## cvrA – K(+)/H(+) antiporter NhaP2, Escherichia coli

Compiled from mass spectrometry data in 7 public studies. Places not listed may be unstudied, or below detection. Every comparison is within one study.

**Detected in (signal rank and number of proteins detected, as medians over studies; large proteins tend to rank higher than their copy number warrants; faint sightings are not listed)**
- cultured cells  rank 1300 of 2300 (3 studies, 930 to 1400)

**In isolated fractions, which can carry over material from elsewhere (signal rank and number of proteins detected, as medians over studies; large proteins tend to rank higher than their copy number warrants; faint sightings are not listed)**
- cultured cells, protein aggregates  rank 380 of 2400 (1 study)

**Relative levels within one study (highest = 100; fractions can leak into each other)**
- fractions of cultured cells: membrane vesicles, gradient fraction 4 100, membrane vesicles, gradient fraction 5 79, membrane vesicles, gradient fraction 3 76, membrane vesicles, gradient fraction 6 60, down to membrane vesicles 27

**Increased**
- aerobic vs anaerobic growth, wild type — Escherichia coli K-12 MG1655 cells grown in MOPS glucose minimal medium — 2.3× (n=3)
- hfq deletion vs wild type — Escherichia coli K-12 MG1655 cells grown in Gutnick minimal medium and nitrogen-starved for 24 h — 3.6× (n=3)

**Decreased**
- tolC ybjP double deletion vs wild type, stationary phase — Escherichia coli BW25113 cells grown in Mueller Hinton broth, stationary phase — 1.6× (n=3)